Type IIa versus type I fibers laser-microdissected from mouse skeletal muscle

Mouse soleus and tibialis anterior sections were immunostained for myosin heavy chain isoforms, and fibers of each type were isolated by laser microdissection for label-free proteomics. Type IIa fibers express MYH2 and are fast-twitch but still oxidative, whereas type I fibers express the slow isoform MYH7.

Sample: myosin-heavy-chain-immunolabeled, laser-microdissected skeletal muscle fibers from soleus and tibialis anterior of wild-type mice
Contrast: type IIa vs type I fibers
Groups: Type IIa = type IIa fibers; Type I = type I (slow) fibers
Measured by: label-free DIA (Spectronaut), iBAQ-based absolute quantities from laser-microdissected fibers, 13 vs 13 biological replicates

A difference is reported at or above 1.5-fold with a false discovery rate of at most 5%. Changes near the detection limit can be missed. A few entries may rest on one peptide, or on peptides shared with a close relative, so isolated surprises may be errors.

Of 612 proteins tested, 13 were higher and 14 lower in “Type IIa” than in “Type I”.

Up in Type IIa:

| Gene | Protein id | Fold change |
| --- | --- | --- |
| Myh2 | G3UW82 | 2.1× |
| Mylpf | F6ULR7 | 2.1× |
| Apobec2 | Q9WV35 | 2.1× |
| Rab11b | P46638 | 2× |
| Myl11 | P97457 | 2× |
| Tnnc2 | P20801 | 1.9× |
| Myom2 | Q14BI5 | 1.9× |
| Maob | Q8BW75 | 1.8× |
| Tnni2 | P13412 | 1.7× |
| Myh4 | Q5SX39 | 1.7× |
| Ckm | P07310 | 1.6× |
| Myoz1 | Q9JK37 | 1.6× |
| Tmem65 | Q4VAE3 | 1.6× |

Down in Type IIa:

| Gene | Protein id | Fold change |
| --- | --- | --- |
| Myh7 | Q91Z83 | 4.5× |
| Psmd11 | Q8BG32 | 3.3× |
| Myl2 | P51667 | 3× |
| Tnnc1 | P19123 | 2.8× |
| Atp2a2 | O55143 | 2.7× |
| Tpm3 | E9Q7Q3 | 2.6× |
| Actr1a | P61164 | 2.2× |
| Rplp0 | P14869 | 2× |
| Myl6b | Q8CI43 | 2× |
| Actn2 | Q9JI91 | 1.6× |
| Myoz2 | Q9JJW5 | 1.6× |
| Myl3 | P09542 | 1.6× |
| Cenpv | Q9CXS4 | 1.5× |
| Dync1h1 | Q9JHU4 | 1.5× |

Fast isoforms of sarcomeric proteins such as MYH2, the skeletal regulatory light chain MYLPF, fast troponin C (TNNC2) and fast troponin I (TNNI2) are higher in type IIa fibers. Their slow counterparts, including MYH7, the ventricular/slow light chains MYL2 and MYL3, slow troponin C (TNNC1), SERCA2 (ATP2A2) and tropomyosin alpha-3, are lower. Values are shares of each sample's total protein, so changes are in relative share rather than absolute amount.